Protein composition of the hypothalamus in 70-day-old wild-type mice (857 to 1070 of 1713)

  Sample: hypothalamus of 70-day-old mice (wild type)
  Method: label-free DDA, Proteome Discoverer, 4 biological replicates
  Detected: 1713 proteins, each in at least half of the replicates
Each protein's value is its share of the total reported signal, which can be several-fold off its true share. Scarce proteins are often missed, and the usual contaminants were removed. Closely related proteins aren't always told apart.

| rank | symbol | protein id | protein | amount (ppm) | found in |
| --- | --- | --- | --- | --- | --- |
| 857 | Dync1i1 | O88485 | Cytoplasmic dynein 1 intermediate chain 1 | 120 | 4/4 |
| 858 | Adam22 | Q9R1V6 | Disintegrin and metalloproteinase domain-containing protein 22 | 120 | 4/4 |
| 859 | Rps16 | P14131 | Small ribosomal subunit protein uS9 | 120 | 4/4 |
| 860 | Yars1 | Q91WQ3 | Tyrosine--tRNA ligase, cytoplasmic | 120 | 4/4 |
| 861 | Hibadh | Q99L13 | 3-hydroxyisobutyrate dehydrogenase, mitochondrial | 120 | 4/4 |
| 862 | Rps12 | P63323 | Small ribosomal subunit protein eS12 | 120 | 4/4 |
| 863 | Ppm1a | P49443 | Protein phosphatase 1A | 120 | 4/4 |
| 864 | Ubfd1 | Q78JW9 | Ubiquitin domain-containing protein UBFD1 | 120 | 4/4 |
| 865 | Pafah1b3 | Q61205 | Platelet-activating factor acetylhydrolase IB subunit alpha1 | 120 | 4/4 |
| 866 | Tpd52l2 | Q9CYZ2 | Tumor protein D54 | 120 | 4/4 |
| 867 | Actr2 | P61161 | Actin-related protein 2 | 120 | 4/4 |
| 868 | Fbxo2 | Q80UW2 | F-box only protein 2 | 120 | 4/4 |
| 869 | Tardbp | Q921F2 | TAR DNA-binding protein 43 | 120 | 4/4 |
| 870 | Uba2 | Q9Z1F9 | SUMO-activating enzyme subunit 2 | 120 | 4/4 |
| 871 | Mapre2 | Q8R001 | Microtubule-associated protein RP/EB family member 2 | 120 | 4/4 |
| 872 | Dlg1 | Q811D0 | Disks large homolog 1 | 120 | 4/4 |
| 873 | Aldh9a1 | Q9JLJ2 | 4-trimethylaminobutyraldehyde dehydrogenase | 120 | 4/4 |
| 874 | Sri | Q6P069 | Sorcin | 120 | 4/4 |
| 875 | Glrx3 | Q9CQM9 | Glutaredoxin-3 | 120 | 4/4 |
| 876 | Rps26 | P62855 | Small ribosomal subunit protein eS26 | 120 | 4/4 |
| 877 | Nedd8 | P29595 | Ubiquitin-like protein NEDD8 | 120 | 4/4 |
| 878 | Etfdh | Q921G7 | Electron transfer flavoprotein-ubiquinone oxidoreductase, mitochondrial | 120 | 4/4 |
| 879 | Acyp2 | P56375 | Acylphosphatase-2 | 120 | 4/4 |
| 880 | Dmtn | Q9WV69 | Dematin | 120 | 4/4 |
| 881 | Rab18 | P35293 | Ras-related protein Rab-18 | 120 | 4/4 |
| 882 | Vps29 | Q9QZ88 | Vacuolar protein sorting-associated protein 29 | 120 | 4/4 |
| 883 | Isyna1 | Q9JHU9 | Inositol-3-phosphate synthase 1 | 120 | 4/4 |
| 884 | Hmgb1 | P63158 | High mobility group protein B1 | 120 | 4/4 |
| 885 | Rps19 | Q9CZX8 | Small ribosomal subunit protein eS19 | 120 | 4/4 |
| 886 | Rps9 | Q6ZWN5 | Small ribosomal subunit protein uS4 | 110 | 4/4 |
| 887 | Srm | Q64674 | Spermidine synthase | 110 | 4/4 |
| 888 | Actr1b | Q8R5C5 | Beta-centractin | 110 | 4/4 |
| 889 | Txnl1 | Q8CDN6 | Thioredoxin-like protein 1 | 110 | 4/4 |
| 890 | Chordc1 | Q9D1P4 | Cysteine and histidine-rich domain-containing protein 1 | 110 | 4/4 |
| 891 | Wbp2 | P97765 | WW domain-binding protein 2 | 110 | 4/4 |
| 892 | Nars1 | Q8BP47 | Asparagine--tRNA ligase, cytoplasmic | 110 | 4/4 |
| 893 | Cpne5 | Q8JZW4 | Copine-5 | 110 | 4/4 |
| 894 | Get3 | O54984 | ATPase GET3 | 110 | 4/4 |
| 895 | Caskin1 | Q6P9K8 | Caskin-1 | 110 | 4/4 |
| 896 | Nutf2 | P61971 | Nuclear transport factor 2 | 110 | 4/4 |
| 897 | Dynll1 | P63168 | Dynein light chain 1, cytoplasmic | 110 | 4/4 |
| 898 | Ppp1ca | P62137 | Serine/threonine-protein phosphatase PP1-alpha catalytic subunit | 110 | 4/4 |
| 899 | Pfkl | P12382 | ATP-dependent 6-phosphofructokinase, liver type | 110 | 4/4 |
| 900 | Eci1 | P42125 | Enoyl-CoA delta isomerase 1, mitochondrial | 110 | 4/4 |
| 901 | Dync1li2 | Q6PDL0 | Cytoplasmic dynein 1 light intermediate chain 2 | 110 | 4/4 |
| 902 | Rnh1 | Q91VI7 | Ribonuclease inhibitor | 110 | 4/4 |
| 903 | Psmb1 | O09061 | Proteasome subunit beta type-1 | 110 | 4/4 |
| 904 | Ndufb6 | Q3UIU2 | NADH dehydrogenase [ubiquinone] 1 beta subcomplex subunit 6 | 110 | 3/4 |
| 905 | Gdap1 | O88741 | Ganglioside-induced differentiation-associated protein 1 | 110 | 4/4 |
| 906 | Rps13 | P62301 | Small ribosomal subunit protein uS15 | 110 | 4/4 |
| 907 | Glrx5 | Q80Y14 | Glutaredoxin-related protein 5, mitochondrial | 110 | 4/4 |
| 908 | Dnajb2 | Q9QYI5 | DnaJ homolog subfamily B member 2 | 110 | 4/4 |
| 909 | Klc2 | O88448 | Kinesin light chain 2 | 110 | 4/4 |
| 910 | Khsrp | Q3U0V1 | Far upstream element-binding protein 2 | 110 | 4/4 |
| 911 | Fkbp4 | P30416 | Peptidyl-prolyl cis-trans isomerase FKBP4 | 110 | 4/4 |
| 912 | Eef1d | P57776 | Elongation factor 1-delta | 110 | 4/4 |
| 913 | Cstb | Q62426 | Cystatin-B | 110 | 4/4 |
| 914 | Dlg4 | Q62108 | Disks large homolog 4 | 110 | 4/4 |
| 915 | Gpr37l1 | Q99JG2 | G-protein coupled receptor 37-like 1 | 110 | 4/4 |
| 916 | Ttr | P07309 | Transthyretin | 110 | 3/4 |
| 917 | Gaa | P70699 | Lysosomal alpha-glucosidase | 110 | 4/4 |
| 918 | Cops3 | O88543 | COP9 signalosome complex subunit 3 | 110 | 4/4 |
| 919 | Diras2 | Q5PR73 | GTP-binding protein Di-Ras2 | 110 | 4/4 |
| 920 | Lmnb1 | P14733 | Lamin-B1 | 110 | 4/4 |
| 921 | Sv2b | Q8BG39 | Synaptic vesicle glycoprotein 2B | 110 | 4/4 |
| 922 | Snd1 | Q78PY7 | Staphylococcal nuclease domain-containing protein 1 | 110 | 4/4 |
| 923 | Pfdn2 | O70591 | Prefoldin subunit 2 | 110 | 4/4 |
| 924 | Arpc5l | Q9D898 | Actin-related protein 2/3 complex subunit 5-like protein | 110 | 4/4 |
| 925 | Apmap | Q9D7N9 | Adipocyte plasma membrane-associated protein | 110 | 4/4 |
| 926 | Gps1 | Q99LD4 | COP9 signalosome complex subunit 1 | 110 | 4/4 |
| 927 | Ndufa11 | Q9D8B4 | NADH dehydrogenase [ubiquinone] 1 alpha subcomplex subunit 11 | 110 | 4/4 |
| 928 | Clasp2 | Q8BRT1 | CLIP-associating protein 2 | 110 | 4/4 |
| 929 | Dpp10 | Q6NXK7 | Inactive dipeptidyl peptidase 10 | 110 | 4/4 |
| 930 | Adss2 | P46664 | Adenylosuccinate synthetase isozyme 2 | 110 | 4/4 |
| 931 | Rpl19 | P84099 | Large ribosomal subunit protein eL19 | 110 | 4/4 |
| 932 | Decr1 | Q9CQ62 | 2,4-dienoyl-CoA reductase [(3E)-enoyl-CoA-producing], mitochondrial | 110 | 4/4 |
| 933 | Scp2 | P32020 | Sterol carrier protein 2 | 100 | 4/4 |
| 934 | Srsf3 | P84104 | Serine/arginine-rich splicing factor 3 | 100 | 4/4 |
| 935 | Mapre1 | Q61166 | Microtubule-associated protein RP/EB family member 1 | 100 | 4/4 |
| 936 | Add3 | Q9QYB5 | Gamma-adducin | 100 | 4/4 |
| 937 | Cdc37 | Q61081 | Hsp90 co-chaperone Cdc37 | 100 | 4/4 |
| 938 | Dctn3 | Q9Z0Y1 | Dynactin subunit 3 | 100 | 4/4 |
| 939 | Grb2 | Q60631 | Growth factor receptor-bound protein 2 | 100 | 4/4 |
| 940 | Anxa7 | Q07076 | Annexin A7 | 100 | 4/4 |
| 941 | Syncrip | Q7TMK9 | Heterogeneous nuclear ribonucleoprotein Q | 100 | 4/4 |
| 942 | Ddx39b | Q9Z1N5 | Spliceosome RNA helicase Ddx39b | 100 | 4/4 |
| 943 | Kcnab2 | P62482 | Voltage-gated potassium channel subunit beta-2 | 100 | 4/4 |
| 944 | Pam | P97467 | Peptidyl-glycine alpha-amidating monooxygenase | 100 | 4/4 |
| 945 | Rpl4 | Q9D8E6 | Large ribosomal subunit protein uL4 | 100 | 4/4 |
| 946 | Rps15a | P62245 | Small ribosomal subunit protein uS8 | 100 | 4/4 |
| 947 | Ctnnd2 | O35927 | Catenin delta-2 | 100 | 4/4 |
| 948 | Ddx1 | Q91VR5 | ATP-dependent RNA helicase DDX1 | 100 | 4/4 |
| 949 | Ugp2 | Q91ZJ5 | UTP--glucose-1-phosphate uridylyltransferase | 100 | 4/4 |
| 950 | Cdipt | Q8VDP6 | CDP-diacylglycerol--inositol 3-phosphatidyltransferase | 100 | 4/4 |
| 951 | Psmb3 | Q9R1P1 | Proteasome subunit beta type-3 | 100 | 4/4 |
| 952 | Rplp0 | P14869 | Large ribosomal subunit protein uL10 | 100 | 4/4 |
| 953 | Gna11 | P21278 | Guanine nucleotide-binding protein subunit alpha-11 | 100 | 4/4 |
| 954 | Hnrnph2 | P70333 | Heterogeneous nuclear ribonucleoprotein H2 | 100 | 4/4 |
| 955 | Akr7a2 | Q8CG76 | Aflatoxin B1 aldehyde reductase member 2 | 100 | 4/4 |
| 956 | Psmb2 | Q9R1P3 | Proteasome subunit beta type-2 | 100 | 4/4 |
| 957 | Dnaja1 | P63037 | DnaJ homolog subfamily A member 1 | 100 | 4/4 |
| 958 | Endod1 | Q8C522 | Endonuclease domain-containing 1 protein | 100 | 4/4 |
| 959 | Rpl14 | Q9CR57 | Large ribosomal subunit protein eL14 | 100 | 4/4 |
| 960 | Marcksl1 | P28667 | MARCKS-related protein | 100 | 4/4 |
| 961 | Rap2a | Q80ZJ1 | Ras-related protein Rap-2a | 100 | 4/4 |
| 962 | Eloc | P83940 | Elongin-C | 100 | 4/4 |
| 963 | Pcp4l1 | Q6W8Q3 | Purkinje cell protein 4-like protein 1 | 100 | 4/4 |
| 964 | Fahd2a | Q3TC72 | Oxaloacetate tautomerase Fahd2a, mitochondrial | 100 | 4/4 |
| 965 | Rpl27a | P14115 | Large ribosomal subunit protein uL15 | 100 | 4/4 |
| 966 | Agk | Q9ESW4 | Acylglycerol kinase, mitochondrial | 99 | 4/4 |
| 967 | Mtnd1 | P03888 | NADH-ubiquinone oxidoreductase chain 1 | 99 | 4/4 |
| 968 | Smap1 | Q91VZ6 | Stromal membrane-associated protein 1 | 99 | 4/4 |
| 969 | Tollip | Q9QZ06 | Toll-interacting protein | 99 | 4/4 |
| 970 | Mtarc2 | Q922Q1 | Mitochondrial amidoxime reducing component 2 | 98 | 4/4 |
| 971 | Hook3 | Q8BUK6 | Protein Hook homolog 3 | 98 | 4/4 |
| 972 | Por | P37040 | NADPH--cytochrome P450 reductase | 98 | 4/4 |
| 973 | Ube2d3 | P61079 | Ubiquitin-conjugating enzyme E2 D3 | 98 | 4/4 |
| 974 | Kras | P32883 | GTPase KRas | 97 | 4/4 |
| 975 | Sacm1l | Q9EP69 | Phosphatidylinositol-3-phosphatase SAC1 | 97 | 4/4 |
| 976 | Rdx | P26043 | Radixin | 97 | 4/4 |
| 977 | Sh3bgrl | Q9JJU8 | Adapter Sh3bgrl | 97 | 4/4 |
| 978 | Septin2 | P42208 | Septin-2 | 97 | 4/4 |
| 979 | Srsf7 | Q8BL97 | Serine/arginine-rich splicing factor 7 | 97 | 4/4 |
| 980 | Ppp1r9b | Q6R891 | Neurabin-2 | 97 | 4/4 |
| 981 | Hnrnpm | Q9D0E1 | Heterogeneous nuclear ribonucleoprotein M | 97 | 4/4 |
| 982 | Pex5l | Q8C437 | PEX5-related protein | 96 | 4/4 |
| 983 | Timm8a1 | Q9WVA2 | Mitochondrial import inner membrane translocase subunit Tim8 A | 96 | 4/4 |
| 984 | Rph3a | P47708 | Rabphilin-3A | 96 | 4/4 |
| 985 | Stx12 | Q9ER00 | Syntaxin-12 | 96 | 4/4 |
| 986 | Hint2 | Q9D0S9 | Adenosine 5'-monophosphoramidase HINT2 | 96 | 4/4 |
| 987 | Elavl4 | Q61701 | ELAV-like protein 4 | 96 | 4/4 |
| 988 | Oxr1 | Q4KMM3 | Oxidation resistance protein 1 | 96 | 4/4 |
| 989 | Vgf | Q0VGU4 | Neurosecretory protein VGF | 96 | 4/4 |
| 990 | Rab35 | Q6PHN9 | Ras-related protein Rab-35 | 96 | 4/4 |
| 991 | Pdia6 | Q922R8 | Protein disulfide-isomerase A6 | 96 | 4/4 |
| 992 | Slc6a9 | P28571 | Sodium- and chloride-dependent glycine transporter 1 | 95 | 4/4 |
| 993 | Afg3l2 | Q8JZQ2 | Mitochondrial inner membrane m-AAA protease component AFG3L2 | 95 | 4/4 |
| 994 | Ppme1 | Q8BVQ5 | Protein phosphatase methylesterase 1 | 95 | 4/4 |
| 995 | Epn1 | Q80VP1 | Epsin-1 | 95 | 4/4 |
| 996 | Pa2g4 | P50580 | Proliferation-associated protein 2G4 | 94 | 4/4 |
| 997 | Nebl | Q9DC07 | LIM zinc-binding domain-containing Nebulette | 94 | 4/4 |
| 998 | Pls3 | Q99K51 | Plastin-3 | 94 | 4/4 |
| 999 | Kcna3 | P16390 | Potassium voltage-gated channel subfamily A member 3 | 94 | 4/4 |
| 1000 | Capns1 | O88456 | Calpain small subunit 1 | 94 | 4/4 |
| 1001 | Fus | P56959 | RNA-binding protein FUS | 94 | 4/4 |
| 1002 | Praf2 | Q9JIG8 | PRA1 family protein 2 | 93 | 4/4 |
| 1003 | Ipo7 | Q9EPL8 | Importin-7 | 93 | 4/4 |
| 1004 | Rps28 | P62858 | Small ribosomal subunit protein eS28 | 93 | 4/4 |
| 1005 | Dclk1 | Q9JLM8 | Serine/threonine-protein kinase DCLK1 | 93 | 4/4 |
| 1006 | Sar1a | P36536 | Small COPII coat GTPase SAR1A | 93 | 4/4 |
| 1007 | Ctnna2 | Q61301 | Catenin alpha-2 | 93 | 4/4 |
| 1008 | Pdcd5 | P56812 | Programmed cell death protein 5 | 93 | 4/4 |
| 1009 | Tprg1l | Q9DBS2 | Tumor protein p63-regulated gene 1-like protein | 92 | 4/4 |
| 1010 | Hepacam | Q640R3 | Hepatic and glial cell adhesion molecule | 92 | 4/4 |
| 1011 | Rcn2 | Q8BP92 | Reticulocalbin-2 | 92 | 4/4 |
| 1012 | Lin7a | Q8JZS0 | Protein lin-7 homolog A | 92 | 4/4 |
| 1013 | Prkcsh | O08795 | Glucosidase 2 subunit beta | 92 | 4/4 |
| 1014 | Ap3m2 | Q8R2R9 | AP-3 complex subunit mu-2 | 92 | 4/4 |
| 1015 | Psmd13 | Q9WVJ2 | 26S proteasome non-ATPase regulatory subunit 13 | 92 | 4/4 |
| 1016 | Cab39 | Q06138 | Calcium-binding protein 39 | 92 | 4/4 |
| 1017 | Snx1 | Q9WV80 | Sorting nexin-1 | 92 | 4/4 |
| 1018 | Ctsb | P10605 | Cathepsin B | 92 | 4/4 |
| 1019 | Lrp1 | Q91ZX7 | Prolow-density lipoprotein receptor-related protein 1 | 92 | 4/4 |
| 1020 | Clu | Q06890 | Clusterin | 92 | 4/4 |
| 1021 | Aco1 | P28271 | Cytoplasmic aconitate hydratase | 92 | 4/4 |
| 1022 | Kif2a | P28740 | Kinesin-like protein KIF2A | 91 | 4/4 |
| 1023 | Rpl7a | P12970 | Large ribosomal subunit protein eL8 | 91 | 4/4 |
| 1024 | Epb41l2 | O70318 | Band 4.1-like protein 2 | 91 | 4/4 |
| 1025 | Vps26b | Q8C0E2 | Vacuolar protein sorting-associated protein 26B | 91 | 4/4 |
| 1026 | Ndufc2 | Q9CQ54 | NADH dehydrogenase [ubiquinone] 1 subunit C2 | 90 | 4/4 |
| 1027 | G6pdx | Q00612 | Glucose-6-phosphate 1-dehydrogenase X | 90 | 4/4 |
| 1028 | Hibch | Q8QZS1 | 3-hydroxyisobutyryl-CoA hydrolase, mitochondrial | 90 | 4/4 |
| 1029 | Rab8b | P61028 | Ras-related protein Rab-8B | 90 | 4/4 |
| 1030 | Ppp1cc | P63087 | Serine/threonine-protein phosphatase PP1-gamma catalytic subunit | 90 | 4/4 |
| 1031 | Erlin2 | Q8BFZ9 | Erlin-2 | 90 | 4/4 |
| 1032 | Paics | Q9DCL9 | Bifunctional phosphoribosylaminoimidazole carboxylase/phosphoribosylaminoimidazole succinocarboxamide synthetase | 90 | 4/4 |
| 1033 | Mt3 | P28184 | Metallothionein-3 | 90 | 4/4 |
| 1034 | Sgip1 | Q8VD37 | SH3-containing GRB2-like protein 3-interacting protein 1 | 90 | 4/4 |
| 1035 | Phyhip | Q8K0S0 | Phytanoyl-CoA hydroxylase-interacting protein | 90 | 4/4 |
| 1036 | Ermn | Q5EBJ4 | Ermin | 89 | 4/4 |
| 1037 | Slc7a5 | Q9Z127 | Large neutral amino acids transporter small subunit 1 | 88 | 4/4 |
| 1038 | Rab4b | Q91ZR1 | Ras-related protein Rab-4B | 88 | 4/4 |
| 1039 | Sugt1 | Q9CX34 | Protein SGT1 homolog | 88 | 4/4 |
| 1040 | Fabp7 | P51880 | Fatty acid-binding protein, brain | 88 | 4/4 |
| 1041 | Txndc17 | Q9CQM5 | Thioredoxin domain-containing protein 17 | 88 | 4/4 |
| 1042 | Arpc5 | Q9CPW4 | Actin-related protein 2/3 complex subunit 5 | 88 | 4/4 |
| 1043 | Septin9 | Q80UG5 | Septin-9 | 88 | 4/4 |
| 1044 | Lin7c | O88952 | Protein lin-7 homolog C | 88 | 4/4 |
| 1045 | Snx12 | O70493 | Sorting nexin-12 | 88 | 4/4 |
| 1046 | Nap1l5 | Q9JJF0 | Nucleosome assembly protein 1-like 5 | 88 | 4/4 |
| 1047 | Usp14 | Q9JMA1 | Ubiquitin carboxyl-terminal hydrolase 14 | 87 | 4/4 |
| 1048 | Ppp2ca | P63330 | Serine/threonine-protein phosphatase 2A catalytic subunit alpha isoform | 87 | 3/4 |
| 1049 | Cmas | Q99KK2 | N-acylneuraminate cytidylyltransferase | 87 | 4/4 |
| 1050 | Naca | P70670 | Nascent polypeptide-associated complex subunit alpha, muscle-specific form | 87 | 4/4 |
| 1051 | Mpp2 | Q9WV34 | MAGUK p55 subfamily member 2 | 87 | 4/4 |
| 1052 | Pnpo | Q91XF0 | Pyridoxine-5'-phosphate oxidase | 87 | 4/4 |
| 1053 | Ppp5c | Q60676 | Serine/threonine-protein phosphatase 5 | 87 | 4/4 |
| 1054 | Naxe | Q8K4Z3 | NAD(P)H-hydrate epimerase | 87 | 4/4 |
| 1055 | Psip1 | Q99JF8 | PC4 and SFRS1-interacting protein | 86 | 4/4 |
| 1056 | Tsr2 | Q8C8T8 | Pre-rRNA-processing protein TSR2 homolog | 86 | 4/4 |
| 1057 | Bsn | O88737 | Protein bassoon | 86 | 4/4 |
| 1058 | Eif2s1 | Q6ZWX6 | Eukaryotic translation initiation factor 2 subunit 1 | 86 | 4/4 |
| 1059 | Rpl22 | P67984 | Large ribosomal subunit protein eL22 | 86 | 4/4 |
| 1060 | Pacsin2 | Q9WVE8 | Protein kinase C and casein kinase substrate in neurons protein 2 | 86 | 4/4 |
| 1061 | Pdcd6ip | Q9WU78 | Programmed cell death 6-interacting protein | 86 | 4/4 |
| 1062 | Dars1 | Q922B2 | Aspartate--tRNA ligase, cytoplasmic | 85 | 4/4 |
| 1063 | Inpp4a | Q9EPW0 | Inositol polyphosphate-4-phosphatase type I A | 85 | 4/4 |
| 1064 | Rpl17 | Q9CPR4 | Large ribosomal subunit protein uL22 | 84 | 4/4 |
| 1065 | Snap47 | Q8R570 | Synaptosomal-associated protein 47 | 84 | 4/4 |
| 1066 | Rps5 | P97461 | Small ribosomal subunit protein uS7 | 84 | 4/4 |
| 1067 | Pcyt2 | Q922E4 | Ethanolamine-phosphate cytidylyltransferase | 84 | 4/4 |
| 1068 | Gng7 | Q61016 | Guanine nucleotide-binding protein G(I)/G(S)/G(O) subunit gamma-7 | 84 | 4/4 |
| 1069 | Naxd | Q9CZ42 | ATP-dependent (S)-NAD(P)H-hydrate dehydratase | 84 | 4/4 |
| 1070 | Rps27 | Q6ZWU9 | Small ribosomal subunit protein eS27 | 83 | 4/4 |